**Saccharomyces cerevisiae SLG1, Protein SLG1**

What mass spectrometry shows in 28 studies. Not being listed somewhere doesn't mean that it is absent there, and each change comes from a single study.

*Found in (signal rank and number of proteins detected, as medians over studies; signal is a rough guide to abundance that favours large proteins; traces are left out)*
cultured cells [#2100 of 3700 (21 studies, middle half 1800 to 2400)]

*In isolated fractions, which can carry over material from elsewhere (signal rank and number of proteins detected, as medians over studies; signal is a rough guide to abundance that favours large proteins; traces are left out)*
cultured cells, 12,000 g pellet [#1000 of 3600 (1 study)]

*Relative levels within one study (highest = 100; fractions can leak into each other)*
fractions of cultured cells: 30 kDa filter retentate 100, 50 kDa filter retentate 92, 100 kDa filter retentate 25
fractions of cultured cells: 12,000 g pellet 100, 6,000 g pellet 84, 3,000 g pellet 79, 24,000 g pellet 78, down to 78,000 g pellet 2

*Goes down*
Hsf1 depletion with Msn2/Msn4 deletion vs wild type, at 37 °C for 60 min — Saccharomyces cerevisiae cells — 2× (n=3)
desiccated and rehydrated soluble fraction vs total lysate — clarified lysate of Saccharomyces cerevisiae BY4742 cells from log-phase culture — 2.2× (n=3)

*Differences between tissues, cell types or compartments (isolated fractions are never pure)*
Elo3-isolated ER membranes vs whole cell lysate — Saccharomyces cerevisiae cells expressing Elo3 bait grown in SCD complete medium — 26× higher (n=3)
Rtn1-isolated ER membranes vs whole cell lysate — Saccharomyces cerevisiae cells expressing Rtn1 bait grown in SCD complete medium — 21× higher (n=3)

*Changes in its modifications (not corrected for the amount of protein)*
S319 phosphorylation (P54867): heat shock vs exponential growth, both untreated — Saccharomyces cerevisiae cells grown in SD medium — quantified only in heat shock untreated (n=3)
S320 phosphorylation (P54867): nitrogen starvation vs exponential growth, wild type — Saccharomyces cerevisiae wild-type cells grown in synthetic dextrose complete medium — 1.6× lower (n=6)
S320 phosphorylation (P54867): starvation vs exponential growth — Saccharomyces cerevisiae BY4741 cells — 5.6× lower (n=2)
S320 and/or S323 phosphorylation (P54867): 8 days of starvation vs exponential growth, both untreated — Saccharomyces cerevisiae cells grown in SD medium — quantified only in exponential untreated (n=3)
S320 and/or S323 phosphorylation (P54867): heat shock vs exponential growth, both untreated — Saccharomyces cerevisiae cells grown in SD medium — 2.4× higher (n=3)
S323 phosphorylation (P54867): starvation vs exponential growth — Saccharomyces cerevisiae BY4741 cells — 4.1× lower (n=2)
S328 phosphorylation (P54867): nitrogen starvation vs exponential growth, wild type — Saccharomyces cerevisiae wild-type cells grown in synthetic dextrose complete medium — 1.9× higher (n=6)
S353 phosphorylation (P54867): 8 days of starvation vs exponential growth, both untreated — Saccharomyces cerevisiae cells grown in SD medium — quantified only in exponential untreated (n=3)
S353 phosphorylation (P54867): heat shock vs exponential growth, both untreated — Saccharomyces cerevisiae cells grown in SD medium — 4.2× lower (n=3)
S353 phosphorylation (P54867): starvation vs exponential growth — Saccharomyces cerevisiae BY4741 cells — 3.3× lower (n=2)
T356 phosphorylation (P54867): 8 days of starvation vs exponential growth, both untreated — Saccharomyces cerevisiae cells grown in SD medium — quantified only in exponential untreated (n=3)
T356 phosphorylation (P54867): heat shock vs exponential growth, both untreated — Saccharomyces cerevisiae cells grown in SD medium — 3.8× lower (n=3)
T356 phosphorylation (P54867): starvation vs exponential growth — Saccharomyces cerevisiae BY4741 cells — 6.9× lower (n=2)